CELE_F23C8.5 – Electron transfer flavoprotein subunit beta, Caenorhabditis elegans

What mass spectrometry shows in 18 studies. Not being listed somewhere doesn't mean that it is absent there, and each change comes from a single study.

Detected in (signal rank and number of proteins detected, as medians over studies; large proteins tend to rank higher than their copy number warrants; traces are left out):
dauer larva  no. 140 of 3100 (1 study)
whole animal  no. 210 of 4100 (2 studies, 160 to 260)
whole organism  no. 230 of 4100 (4 studies, 190 to 340)
whole body  no. 270 of 4900 (4 studies, 200 to 550)
intestine  no. 190 of 2100 (1 study)
larva  no. 260 of 3300 (1 study)
young adult  no. 340 of 4900 (3 studies, 330 to 410)
adult worm  no. 380 of 2100 (1 study)
gonad  no. 530 of 2500 (1 study)
germline  no. 460 of 720 (1 study)

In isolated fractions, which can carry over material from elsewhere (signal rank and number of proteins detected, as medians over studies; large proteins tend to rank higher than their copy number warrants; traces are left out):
whole-animal lysate, soluble fraction  no. 240 of 4000 (1 study)
whole-animal lysate, insoluble fraction  no. 290 of 2700 (1 study)

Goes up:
mobility class C vs mobility class B [single whole aged Caenorhabditis elegans worms]: 1.5× (n=10)
added Sip1 vs no added chaperone [insoluble fraction of lysate from non-synchronized hsp-17 deletion Caenorhabditis elegans heated at 37 °C]: 2.2× (n=4)

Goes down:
adult day 10 vs adult day 1 [single whole adult Caenorhabditis elegans worms]: 1.6× (n=10)
adult day 10 vs adult day 5 [single whole adult Caenorhabditis elegans worms]: 1.7× (n=10)
L3 larvae (exiting dauer) vs dauer larvae [whole daf-2(e1370) mutant Caenorhabditis elegans larvae]: 1.7× (n=3)
day 15 vs day 1 of adulthood, wild type [whole adult C. elegans worms]: 3.6× (n=4)

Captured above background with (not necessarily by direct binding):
Hsp16.2 pull-down vs pre-immune serum control, at 20 °C [antiserum co-immunoprecipitations from lysate of mixed-stage Caenorhabditis elegans worms]: 2.8× (n=3)

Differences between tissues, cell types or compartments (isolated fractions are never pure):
gonad vs intestine, single-worm tissue [Caenorhabditis elegans]: 5.4× lower (n=6)
gonad vs intestine, tissue pooled from five worms [Caenorhabditis elegans]: 4.6× lower (n=4)
gonad vs intestine [Caenorhabditis elegans]: 6.4× lower (n=3)